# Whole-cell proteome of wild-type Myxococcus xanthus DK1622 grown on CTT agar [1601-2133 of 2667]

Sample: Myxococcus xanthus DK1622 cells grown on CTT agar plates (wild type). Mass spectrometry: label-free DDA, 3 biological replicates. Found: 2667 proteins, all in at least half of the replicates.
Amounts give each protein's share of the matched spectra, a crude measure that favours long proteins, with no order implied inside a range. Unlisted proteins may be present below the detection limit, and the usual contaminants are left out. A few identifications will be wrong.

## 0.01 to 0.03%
- acpP, Acyl carrier protein
- agmN, Hypothetical adventurous gliding motility protein AgmN
- agmT, Endolytic murein transglycosylase
- ccmA, Heme-transporting ATPase
- ccmF, Cytochrome c-type biogenesis protein CcmF
- cdd, Cytidine deaminase
- cheB3, Protein-glutamate methylesterase/protein-glutamine glutaminase 3
- coaA, Pantothenate kinase
- crdA, Sigma-54 dependent DNA-binding reponse regulator CrdA
- csgA, CsgA protein
- dapF, Diaminopimelate epimerase
- dbpA, ATP-independent RNA helicase DbpA
- dsbE, Thiol:disulfide interchange protein DsbE
- dtd, D-aminoacyl-tRNA deacylase
- folD1, Bifunctional protein FolD 1
- frzB, Frizzy aggegation protein B
- ftsY, Signal recognition particle receptor FtsY
- glgE, Alpha-1,4-glucan:maltose-1-phosphate maltosyltransferase
- gph, Phosphoglycolate phosphatase
- gutQ, GutQ protein
- hflX, GTPase HflX
- hisH, Imidazole glycerol phosphate synthase subunit HisH
- kup, Probable potassium transport system protein Kup
- lolD, Lipoprotein-releasing system ATP-binding protein LolD
- lspA, Lipoprotein signal peptidase
- menC, o-succinylbenzoate synthase
- mfd, Transcription-repair-coupling factor
- mutL, DNA mismatch repair protein MutL
- mutS, DNA mismatch repair protein MutS
- MXAN_0027, Uncharacterized protein
- MXAN_0089, Glutathione S-transferase domain protein
- MXAN_0098, GmrSD restriction endonucleases N-terminal domain-containing protein
- MXAN_0199, Rhodanese domain protein
- MXAN_0335, 5'-3' exonuclease family protein
- MXAN_0339, Uncharacterized protein
- MXAN_0362, Putative pilus biogenesis operon protein
- MXAN_0386, Glyoxylase family protein
- MXAN_0599, DUF262 domain-containing protein
- MXAN_0631, Transcriptional regulator, AraC family
- MXAN_0640, DUF924 domain-containing protein
- MXAN_0644, Peptidase, M1 (Aminopeptidase N) family
- MXAN_0666, Efflux transporter, RND family, MFP subunit
- MXAN_0696, Putative permease
- MXAN_0732, Response regulator
- MXAN_0761, Thioesterase-like protein
- MXAN_0790, Uncharacterized protein
- MXAN_0824, AB hydrolase-1 domain-containing protein
- MXAN_0933, Serine/threonine kinase family protein
- MXAN_0983, Heavy metal efflux pump, CzcA family
- MXAN_0989, Cation efflux system protein CusB
- MXAN_1023, Putative pristinamycin I synthase 3
- MXAN_1075, Phosphoribosyl transferase domain protein
- MXAN_1098, Oxidoreductase, aldo/keto reductase family
- MXAN_1104, Neutral/alkaline non-lysosomal ceramidase N-terminal domain-containing protein
- MXAN_1131, RDD domain-containing protein
- MXAN_1133, Ribosomal RNA small subunit methyltransferase E
- MXAN_1148, Uncharacterized protein
- MXAN_1170, Uncharacterized protein
- MXAN_1177, Uncharacterized protein
- MXAN_1250, RibD domain protein
- MXAN_1262, Receptor family ligand-binding protein
- MXAN_1273, Adenylate and guanylate cyclase catalytic domain protein
- MXAN_1287, Conserved domain protein
- MXAN_1375, Hydrolase, alpha/beta fold family
- MXAN_1414, Methyl-accepting chemotaxis protein
- MXAN_1423, Tetratricopeptide repeat protein
- MXAN_1477, Lipoprotein
- MXAN_1484, ClpA/B family protein
- MXAN_1530, HAD-superfamily subfamily IB hydrolase, TIGR01490
- MXAN_1531, NAD-dependent epimerase/dehydratase domain-containing protein
- MXAN_1556, Putative DNA-3-methyladenine glycosylase
- MXAN_1569, Putative cytochrome c
- MXAN_1596, Acyltransferase domain protein
- MXAN_1633, Acetyltransferase, GNAT family
- MXAN_1726, Transcriptional regulator, LysR family
- MXAN_1801, RibD domain protein
- MXAN_1811, PBS lyase HEAT-like repeat protein
- MXAN_1890, PspA
- MXAN_1924, Dihydrolipoamide acetyltransferase
- MXAN_1927, Carboxypeptidase regulatory-like domain-containing protein
- MXAN_1928, Putative lipoprotein
- MXAN_1965, Putative lipoprotein
- MXAN_1981, Lipoprotein
- MXAN_1990, Caib/baif family protein
- MXAN_2000, Tetratricopeptide repeat protein
- MXAN_2023, BolA/YrbA family protein
- MXAN_2054, Deoxynucleoside kinase family protein
- MXAN_2058, Stringent starvation protein B
- MXAN_2165, BP74 N-terminal domain-containing protein
- MXAN_2359, Glycosyl transferase, group 2 family protein
- MXAN_2364, Beta-lactamase
- MXAN_2389, Glutathione peroxidase
- MXAN_2398, TfuA-like core domain-containing protein
- MXAN_2409, SnoaL-like domain-containing protein
- MXAN_2424, EAL domain protein
- MXAN_2426, Uncharacterized protein
- MXAN_2427, Uncharacterized protein TP-0789 domain-containing protein
- MXAN_2457, Uncharacterized protein
- MXAN_2468, PBS lyase HEAT-like repeat/cyclic nucleotide-binding domain protein
- MXAN_2502, Uncharacterized protein
- MXAN_2516, Sigma-54 dependent DNA-binding response regulator
- MXAN_2568, Hydrolase, NUDIX family
- MXAN_2598, Uncharacterized protein
- MXAN_2602, Uncharacterized protein
- MXAN_2643, GAF/GGDEF domain protein
- MXAN_2649, PilZ domain-containing protein
- MXAN_2671, Response regulator
- MXAN_2674, Uncharacterized protein
- MXAN_2697, HAD-superfamily hydrolase, subfamily IA, variant 3
- MXAN_2707, AMIN domain-containing protein
- MXAN_2718, DUF883 domain-containing protein
- MXAN_2736, Amphi-Trp domain-containing protein
- MXAN_2785, Sensory box histidine kinase/response regulator
- MXAN_2807, GSPII_E domain/HD domain/response regulator
- MXAN_2881, Alcohol dehydrogenase, iron-containing
- MXAN_2882, Antibiotic biosynthesis monooxygenase family protein
- MXAN_2891, WGR domain protein
- MXAN_2898, ATP-dependent metalloprotease, FtsH family
- MXAN_2924, General secretory system II protein E, N-terminal domain protein
- MXAN_2979, Tetratricopeptide repeat protein
- MXAN_2994, Glycosyl hydrolase, family 57
- MXAN_3019, MaoC domain protein
- MXAN_3048, Acyl-CoA dehydrogenase
- MXAN_3051, Ferrodoxin, 4Fe-4S
- MXAN_3056, Uncharacterized protein
- MXAN_3080, Phasin family protein
- MXAN_3085, Conserved domain protein
- MXAN_3104, FHA domain protein
- MXAN_3132, Uncharacterized protein
- MXAN_3200, Putative RNA polymerase-binding protein DksA
- MXAN_3330, 1-acyl-sn-glycerol-3-phosphate acyltransferase
- MXAN_3344, Transglycosylase SLT domain protein
- MXAN_3387, Uncharacterized protein
- MXAN_3401, Aspartate ammonia-lyase
- MXAN_3448, Putative lipoprotein
- MXAN_3468, Zinc finger/thioredoxin putative domain-containing protein
- MXAN_3520, 3-phosphoshikimate 1-carboxyvinyltransferase
- MXAN_3533, FAD-binding monooxygenase, PheA/TfdB family
- MXAN_3554, M23 peptidase domain protein
- MXAN_3565, PNPLA domain-containing protein
- MXAN_3584, Peptidyl-prolyl cis-trans isomerase
- MXAN_3586, Uncharacterized protein
- MXAN_3644, Isochorismatase
- MXAN_3676, FTP domain-containing protein
- MXAN_3680, Gamma-glutamylcyclotransferase
- MXAN_3691, DUF4382 domain-containing protein
- MXAN_3716, Uncharacterized protein
- MXAN_3723, Uncharacterized protein
- MXAN_3736, TPR domain protein
- MXAN_3744, Transporter
- MXAN_3812, Histidine kinase
- MXAN_3846, Sua5/YciO/YrdC/YwlC family protein
- MXAN_3887, DUF3592 domain-containing protein
- MXAN_3902, Uncharacterized protein
- MXAN_3936, Polyketide synthase
- MXAN_3937, Luciferase-like monooxygenase family protein
- MXAN_3941, Polyketide synthase
- MXAN_3947, LnmK N-terminal domain-containing protein
- MXAN_3986, ABC transporter, ATP-binding protein
- MXAN_4010, Acetyltransferase, GNAT family
- MXAN_4034, Transglycosylase SLT domain protein
- MXAN_4056, Conserved domain protein
- MXAN_4097, D-alanine--D-alanine ligase
- MXAN_4102, ABC transporter, ATP-binding protein
- MXAN_4137, Polyhydroxyalkanoic acid system protein
- MXAN_4178, ClpA/B family protein
- MXAN_4214, Metallo-beta-lactamase family protein
- MXAN_4216, Tetratricopeptide repeat/ClpX C4-type zinc finger protein
- MXAN_4236, CBS domain protein
- MXAN_4246, Histidine kinase
- MXAN_4269, DUF4440 domain-containing protein
- MXAN_4290, Putative thioesterase
- MXAN_4370, NAD dependent epimerase/dehydratase family protein
- MXAN_4429, NAD(P)H quinone oxidoreductase, PIG3 family
- MXAN_4432, Putative response regulator/sensor histidine kinase
- MXAN_4438, Response regulator
- MXAN_4439, Ig-like domain-containing protein
- MXAN_4444, Histidine kinase
- MXAN_4445, Sensory box histidine kinase/response regulator
- MXAN_4457, Type I phosphodiesterase/nucleotide pyrophosphatase family protein
- MXAN_4465, Sensor histidine kinase/response rgulator
- MXAN_4566, Acetyltransferase, GNAT family
- MXAN_4567, PilZ domain-containing protein
- MXAN_4589, PEGA domain-containing protein
- MXAN_4594, Acetyltransferase, GNAT family
- MXAN_4621, Glycosyl transferase family protein
- MXAN_4631, Cytokinin riboside 5'-monophosphate phosphoribohydrolase
- MXAN_4677, Uncharacterized protein
- MXAN_4683, DAGKc domain-containing protein
- MXAN_4709, D-beta-D-heptose 1-phosphate adenosyltransferase
- MXAN_4719, Glycosyl transferase, group 2 family protein
- MXAN_4727, Outer membrane protein, OmpH family
- MXAN_4741, MazG family protein
- MXAN_4779, Ser/Thr protein phosphatase family protein
- MXAN_4802, Type VI secretion system-associated protein
- MXAN_4814, Putative lipoprotein
- MXAN_4905, Putative polyglutamate synthase CapA
- MXAN_4910, Transcription factor zinc-finger domain-containing protein
- MXAN_4956, Lipoprotein
- MXAN_4968, Uncharacterized protein
- MXAN_5046, Uncharacterized protein
- MXAN_5053, Response regulator/GGDEF/GAF domain protein
- MXAN_5086, Class I glutamine amidotransferase family protein
- MXAN_5098, Putative Ig domain protein
- MXAN_5113, Universal stress family protein
- MXAN_5151, Chemotaxis coupling protein CheW
- MXAN_5162, Uncharacterized protein
- MXAN_5192, PBS lyase HEAT repeat-like domain protein
- MXAN_5202, GatB/Yqey domain protein
- MXAN_5251, Phospholipase/carboxylesterase family protein
- MXAN_5340, Response regulator/GGDEF domain protein
- MXAN_5374, Alpha-amylase
- MXAN_5407, Choloylglycine hydrolase family protein
- MXAN_5478, LysM domain protein
- MXAN_5482, Putative helicase
- MXAN_5484, Uncharacterized protein
- MXAN_5491, Outer membrane protein beta-barrel domain-containing protein
- MXAN_5508, Putative lipoprotein
- MXAN_5526, UPF0178 protein MXAN_5526
- MXAN_5530, DUF4476 domain-containing protein
- MXAN_5585, Dolichyl-phosphate-mannose-protein mannosyltransferase family protein
- MXAN_5594, Biotin/lipoic acid binding domain protein
- MXAN_5639, DUF3052 domain-containing protein
- MXAN_5660, Putative batD protein
- MXAN_5681, Putative SAM-dependent methyltransferase
- MXAN_5688, Response regulator
- MXAN_5698, Putative ABC transporter, permease protein
- MXAN_5712, ABC transporter, ATP-binding protein
- MXAN_5723, MJ0042 family finger-like domain protein
- MXAN_5724, Conserved domain protein
- MXAN_5737, Putative lipoprotein
- MXAN_5794, EfeO-type cupredoxin-like domain-containing protein
- MXAN_5815, Putative sporulation initiation inhibitor protein
- MXAN_5819, Conserved domain protein
- MXAN_5828, SpoVR-like protein
- MXAN_5846, Peptidase M14 carboxypeptidase A domain-containing protein
- MXAN_5847, ABC transporter substrate-binding protein
- MXAN_5895, Acyl-CoA dehydrogenase family protein
- MXAN_5902, Putative homoserine-O-acetyltransferase
- MXAN_5909, Uncharacterized oxidoreductase MXAN_5909
- MXAN_5970, Peptidase, S8 (Subtilisin) family
- MXAN_5978, Putative phosphonate-binding protein
- MXAN_6030, CheW-like domain-containing protein
- MXAN_6056, Putative esterase
- MXAN_6072, Putative anthranilate synthase, component I
- MXAN_6182, Acetyltransferase, GNAT family
- MXAN_6203, Dihydrodipicolinate synthase family protein
- MXAN_6270, Invertase recombinase-like protein
- MXAN_6310, AhpC/TSA family protein
- MXAN_6352, Conserved domain protein
- MXAN_6486, Transcriptional regulator, MarR family
- MXAN_6539, Extracellular protease domain protein
- MXAN_6541, NAD+ kinase
- MXAN_6549, Transcriptional regulator, ROK family
- MXAN_6555, Beta-glucosidase
- MXAN_6570, Serine/threonine protein kinase
- MXAN_6584, NHL repeat protein
- MXAN_6616, G domain-containing protein
- MXAN_6628, Putative O-methyltransferase
- MXAN_6631, Oxidoreductase, short-chain dehydrogenase/reductase family
- MXAN_6661, Putative branched-chain amino acid ABC transporter, ATP-binding protein
- MXAN_6673, Uncharacterized protein
- MXAN_6689, Putative nickel insertion protein
- MXAN_6757, Uncharacterized protein
- MXAN_6758, Putative zinc-finger domain-containing protein
- MXAN_6784, Glycosyl transferase, group 2 family protein
- MXAN_6826, Putative sodium ABC transporter, permease protein
- MXAN_6855, Sensory box histidine kinase/response regulator
- MXAN_6909, Putative 3-oxoacyl-(Acyl-carrier-protein) reductase
- MXAN_6951, Sensor histidine kinase/response regulator
- MXAN_6963, Putative chemotaxis protein CheW
- MXAN_7000, Putative lipoprotein
- MXAN_7108, Putative lipoprotein
- MXAN_7350, Uncharacterized protein
- MXAN_7351, Lipoprotein
- MXAN_7364, Response regulator
- MXAN_7382, Lipid/polyisoprenoid-binding YceI-like domain-containing protein
- MXAN_7390, Uncharacterized protein
- MXAN_7463, Putative alanine dehydrogenase
- nhaA2, Na(+)/H(+) antiporter NhaA 2
- nudC, NADH pyrophosphatase
- panC, Pantothenate synthetase
- panE, 2-dehydropantoate 2-reductase
- pcnB, Poly(A) polymerase I
- pcrA, DNA helicase
- pheA, Chorismate mutase/prephenate dehydratase
- pilR, Pilin regulatory protein PilR
- pkn1, Serine/threonine-protein kinase PKN1
- pkn7, Serine/threonine protein kinase Pkn7
- pomZ, Cell division protein PomZ
- ppk, Polyphosphate kinase
- prmC, Release factor glutamine methyltransferase
- pstS, Phosphate ABC transporter, periplasmic phosphate-binding protein
- rimK, Ribosomal protein S6 modification protein
- rnr, Ribonuclease R
- rpmC, Large ribosomal subunit protein uL29
- rpsD2, Small ribosomal subunit protein uS4B
- rpsO, Small ribosomal subunit protein uS15
- rpsR, Small ribosomal subunit protein bS18
- rpsU, Small ribosomal subunit protein bS21
- rsmI, Ribosomal RNA small subunit methyltransferase I
- ruvB, Holliday junction branch migration complex subunit RuvB
- secG, Preprotein translocase, SecG subunit
- smc, Chromosome partition protein Smc
- sthA, NAD(P) transhydrogenase (B-specific)
- sufB, FeS assembly protein SufB
- surE, 5'-nucleotidase SurE
- taC, Polyketide TA biosynthesis protein TaC
- taF, Polyketide TA biosynthesis protein TaF
- tatA, Sec-independent protein translocase protein TatA
- tgt, Queuine tRNA-ribosyltransferase
- thiE, Thiamine-phosphate synthase
- treY, Maltooligosyltrehalose synthase
- trmB, tRNA (guanine-N(7)-)-methyltransferase
- truB, tRNA pseudouridine synthase B
- uvrB, UvrABC system protein B
- ybeY, Endoribonuclease YbeY

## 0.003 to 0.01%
- batA, BatA protein
- cheB4, Protein-glutamate methylesterase/protein-glutamine glutaminase 4
- encC, Encapsulin nanocompartment cargo protein EncC
- folC, Tetrahydrofolylpolyglutamate synthase/dihydrofolate synthase
- hisA, 1-(5-phosphoribosyl)-5-[(5-phosphoribosylamino)methylideneamino] imidazole-4-carboxamide isomerase
- hisD, Histidinol dehydrogenase
- ihfB, Integration host factor, beta subunit
- infA, Translation initiation factor IF-1
- map, Methionine aminopeptidase
- masK, Tyrosine-protein kinase MasK
- moeA, Molybdopterin biosynthesis MoeA protein
- murG, UDP-N-acetylglucosamine--N-acetylmuramyl-(pentapeptide) pyrophosphoryl-undecaprenol N-acetylglucosamine transferase
- MXAN_0018, Serine/threonine kinase family protein
- MXAN_0072, Thioesterase family domain protein
- MXAN_0085, Uncharacterized protein
- MXAN_0112, Acetyltransferase, GNAT family
- MXAN_0251, Mce family protein
- MXAN_0344, Metallophosphoesterase
- MXAN_0444, Pyridine nucleotide-disulphide oxidoreductase domain protein
- MXAN_0483, Oxidoreductase, 2-nitropropane dioxygenase family
- MXAN_0521, HIT domain-containing protein
- MXAN_0587, Trypsin domain protein
- MXAN_0606, Transporter, small conductance mechanosensitive ion channel (MscS) family
- MXAN_0617, Putative carbonic anhydrase
- MXAN_0656, Uncharacterized protein
- MXAN_0683, Cytochrome P450 family protein
- MXAN_0720, Histidine kinase
- MXAN_0725, ABC1 domain protein
- MXAN_0754, Glycosyl transferase family 51 domain-containing protein
- MXAN_0764, Peptidase, M24 (Methionyl aminopeptidase 1) family
- MXAN_0813, Alpha-2-macroglobulin domain-containing protein
- MXAN_0988, Cation efflux system protein CusA
- MXAN_1033, Glycosyltransferase subfamily 4-like N-terminal domain-containing protein
- MXAN_1040, Sulfatase family protein
- MXAN_1059, Organic solvent tolerance-like N-terminal domain-containing protein
- MXAN_1060, ABC transporter, ATP-binding protein
- MXAN_1067, Uncharacterized protein
- MXAN_1109, DUF1877 domain-containing protein
- MXAN_1110, Biotin/lipoic acid binding domain protein
- MXAN_1160, Asparaginase family protein
- MXAN_1175, Phospholipase/carboxylesterase family protein
- MXAN_1269, Patatin-like phospholipase family protein
- MXAN_1312, Water stress and hypersensitive response domain-containing protein
- MXAN_1330, FHA domain protein
- MXAN_1417, DUF2058 family protein
- MXAN_1509, Ser/Thr protein phosphatase family protein
- MXAN_1512, Conserved domain protein
- MXAN_1578, Metallo-beta-lactamase family protein
- MXAN_1594, FAD-binding monooxygenase, PheA/TfdB family
- MXAN_1599, Putative methyltransferase
- MXAN_1688, TonB family protein
- MXAN_1907, Novel STAND NTPase 3 domain-containing protein
- MXAN_1911, Beta-lactamase
- MXAN_1922, Tetratricopeptide repeat protein
- MXAN_1931, Nucleoid-associated protein MXAN_1931
- MXAN_1969, Patatin-like phospholipase family protein
- MXAN_1986, Nucleoside triphosphate pyrophosphatase
- MXAN_1992, DNA helicase
- MXAN_2027, Ribosomal RNA small subunit methyltransferase E
- MXAN_2061, HAMP domain/HD domain protein
- MXAN_2095, TIGR02270 family protein
- MXAN_2096, DUF2169 domain-containing protein
- MXAN_2183, Putative lipoprotein
- MXAN_2209, Cytochrome c-552
- MXAN_2262, LAO/AO transport system ATPase
- MXAN_2320, Nucleotidyltransferase
- MXAN_2358, Decarboxylase, pyridoxal-dependent
- MXAN_2373, M38 (Beta-aspartyl dipeptidase) family protein
- MXAN_2379, Acyl-CoA oxidase/dehydrogenase middle domain-containing protein
- MXAN_2387, DUF2378 family protein
- MXAN_2440, Uncharacterized protein
- MXAN_2453, Type III secretion low calcium response chaperone LcrH/SycD
- MXAN_2482, PEGA domain-containing protein
- MXAN_2499, Uncharacterized protein
- MXAN_2525, Putative lipoprotein
- MXAN_2604, PilZ domain-containing protein
- MXAN_2614, PAP2 family protein
- MXAN_2615, Acetyltransferase, GNAT family
- MXAN_2637, DUF3108 domain-containing protein
- MXAN_2712, Enoyl-CoA hydratase/isomerase family protein
- MXAN_2721, Uncharacterized protein
- MXAN_2732, Thioesterase family protein
- MXAN_2805, PBS lyase HEAT-like repeat protein
- MXAN_2812, Uncharacterized protein
- MXAN_2814, Putative N-acetylmuramoyl-L-alanine amidase
- MXAN_3004, Biopolymer transporter ExbD
- MXAN_3005, Biopolymer transporter ExbD
- MXAN_3033, Methyltransferase, UbiE/COQ5 family
- MXAN_3082, Uncharacterized protein
- MXAN_3113, FruC protein
- MXAN_3116, RDD family protein
- MXAN_3207, UPF0033 domain-containing protein
- MXAN_3349, DnaJ domain protein
- MXAN_3350, Uncharacterized protein
- MXAN_3381, Sigma-54 dependent transcriptional regulator, Fis family
- MXAN_3384, Putative methyltransferase
- MXAN_3439, Acetyltransferase, GNAT family
- MXAN_3455, Sulfatase-modifying factor enzyme-like domain-containing protein
- MXAN_3517, Uncharacterized protein
- MXAN_3523, Putative shikimate 5-dehydrogenase
- MXAN_3569, O-methyltransferase
- MXAN_3575, VOC domain-containing protein
- MXAN_3672, Putative cation efflux system protein czcB
- MXAN_3699, Putative regulatory protein, FmdB family
- MXAN_3778, DnaK family protein
- MXAN_3782, Cyclic nucleotide-binding domain protein
- MXAN_3786, VWA domain-containing protein
- MXAN_3949, Acyl carrier protein
- MXAN_4002, Nonribosomal peptide synthetase
- MXAN_4183, Lipoprotein
- MXAN_4240, Sigma-54 dependent DNA-binding response regulator
- MXAN_4279, Putative helicase
- MXAN_4340, Uncharacterized protein
- MXAN_4349, YjeF-like protein
- MXAN_4452, ADP-ribosylglycohydrolase family protein
- MXAN_4469, Tetratricopeptide repeat protein
- MXAN_4531, Phytanoyl-CoA dioxygenase
- MXAN_4553, Uncharacterized protein
- MXAN_4602, Uncharacterized protein
- MXAN_4614, Glycosyl transferase, group 1 family protein
- MXAN_4616, Glycosyl transferase family protein
- MXAN_4785, Sigma-54 dependent DNA-binding response regulator
- MXAN_4805, Type VI secretion-associated protein
- MXAN_4833, Uncharacterized protein
- MXAN_4891, Hydrolase, NUDIX family
- MXAN_4919, Cytochrome P450 family protein
- MXAN_4954, Putative DNA-binding domain-containing protein
- MXAN_5039, UDP-glucose 4-epimerase
- MXAN_5055, Methyltransferase type 11 domain-containing protein
- MXAN_5056, IF-2 protein
- MXAN_5140, 5'-nucleotidase
- MXAN_5164, OmpA family protein
- MXAN_5174, Metallo-beta-lactamase domain-containing protein
- MXAN_5228, Putative lipoprotein
- MXAN_5330, NADAR domain-containing protein
- MXAN_5359, Metallo-beta-lactamase family protein
- MXAN_5377, Putative sugar ABC transporter, ATP-binding protein
- MXAN_5392, Putative lipoprotein
- MXAN_5505, Response regulator
- MXAN_5507, Uncharacterized protein
- MXAN_5527, Glyoxalase family protein
- MXAN_5551, SEC-C motif domain protein
- MXAN_5574, Nicotinamidase
- MXAN_5587, Lipoprotein
- MXAN_5628, Uncharacterized protein
- MXAN_5634, Putative membrane protein
- MXAN_5664, MxaA protein
- MXAN_5687, Mechanosensitive ion channel family protein
- MXAN_5697, Uncharacterized protein
- MXAN_5727, Uncharacterized protein
- MXAN_5745, Hydrolase, alpha/beta fold family
- MXAN_5755, TonB family protein
- MXAN_5770, GTPase
- MXAN_5816, Uncharacterized protein
- MXAN_5827, Stress response protein
- MXAN_5876, Uncharacterized protein
- MXAN_6012, Response regulator
- MXAN_6057, Glyoxalase family protein
- MXAN_6187, Polyketide cyclase
- MXAN_6195, Glycosyl transferase, group 1 family protein
- MXAN_6312, Putative serine/threonine protein kinase
- MXAN_6361, STAS/SEC14 domain-containing protein
- MXAN_6421, Putative lipoprotein
- MXAN_6461, RNA polymerase sigma-70 factor, ECF subfamily
- MXAN_6489, Iron-sulfur cluster-binding protein, Rieske family
- MXAN_6571, FHA/GAF domain protein
- MXAN_6579, Putative TonB-dependent receptor
- MXAN_6592, Transcriptional regulator, MarR family
- MXAN_6594, Putative membrane protein
- MXAN_6595, TPR domain protein
- MXAN_6622, Putative lipoprotein
- MXAN_6654, DUF4336 domain-containing protein
- MXAN_6745, Dehydrogenase, glucose/sorbosone family
- MXAN_6796, DNA-binding protein
- MXAN_6811, Peptidase, S9A (Prolyl oligopeptidase) subfamily
- MXAN_6813, 2OG-Fe dioxygenase family protein
- MXAN_6866, Sensory box histidine kinase
- MXAN_6879, Oxidoreductase, short chain dehydrogenase/reductase family
- MXAN_6892, G domain-containing protein
- MXAN_6911, TonB-dependent receptor
- MXAN_6922, Lipoprotein
- MXAN_6965, Putative chemotaxis protein CheY
- MXAN_7002, Histidine kinase
- MXAN_7065, Uncharacterized protein
- MXAN_7069, Thioesterase family protein
- MXAN_7088, Uncharacterized protein
- MXAN_7143, Sigma-54 dependent DNA-binding response regulator
- MXAN_7212, Uncharacterized protein
- MXAN_7321, Transcriptional regulator, AfsR/DnrI/RedD family
- MXAN_7371, Putative serine/threonine protein kinase
- MXAN_7408, TIGR02265 family protein
- MXAN_7436, Outer membrane efflux protein
- MXAN_7496, Hydrolase, alpha/beta fold family
- orn, Oligoribonuclease
- phoP1, DNA-binding response regulator phoP1
- phoU, Phosphate-specific transport system accessory protein PhoU
- prfA, Peptide chain release factor 1
- pstB, Phosphate import ATP-binding protein PstB
- ptsH, Phosphocarrier protein HPR
- purN, Phosphoribosylglycinamide formyltransferase
- recJ, Single-stranded-DNA-specific exonuclease RecJ
- rhlE, ATP-dependent RNA helicase RhlE
- rplU, Large ribosomal subunit protein bL21
- rplX, Large ribosomal subunit protein uL24
- rpmB, 50S ribosomal protein L28
- rpoZ, DNA-directed RNA polymerase subunit omega
- rsmA, Ribosomal RNA small subunit methyltransferase A
- rsmG, Ribosomal RNA small subunit methyltransferase G
- rtcA, RNA 3'-terminal phosphate cyclase
- sdhC, Succinate dehydrogenase cytochrome b558 subunit
- suhB, Inositol-1-monophosphatase
- tatC, Sec-independent protein translocase protein TatC
- tdk, Thymidine kinase
- tgl, Social gliding motility protein Tgl
- xseA, Exodeoxyribonuclease 7 large subunit
- ydiU, Protein nucleotidyltransferase YdiU